EIF4A1, Eukaryotic initiation factor 4A-I, Oryctolagus cuniculus [P29562]

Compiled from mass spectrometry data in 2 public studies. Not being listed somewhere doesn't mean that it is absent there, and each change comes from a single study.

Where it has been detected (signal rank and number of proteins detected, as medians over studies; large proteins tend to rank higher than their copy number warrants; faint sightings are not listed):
liver (Oryctolagus cuniculus with Rabbit haemorrhagic disease virus); #450 of 1200 (1 study)
liver; #500 of 1100 (1 study)
heart left ventricle; #1700 of 4300 (1 study)